**RRP7A, Ribosomal RNA processing 7 homolog A, Sus scrofa [A0A287BPJ2]**

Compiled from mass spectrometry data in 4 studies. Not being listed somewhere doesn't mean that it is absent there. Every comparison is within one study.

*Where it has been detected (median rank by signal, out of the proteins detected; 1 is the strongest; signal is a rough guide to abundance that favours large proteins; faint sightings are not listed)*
* granulosa cells: rank 1800 of 4300 (1 study)
* pancreatic ductal organoids: rank 2500 of 8300 (1 study)
* pancreas: rank 4100 of 6900 (1 study)
* anterior pituitary cells: rank 4000 of 6400 (1 study)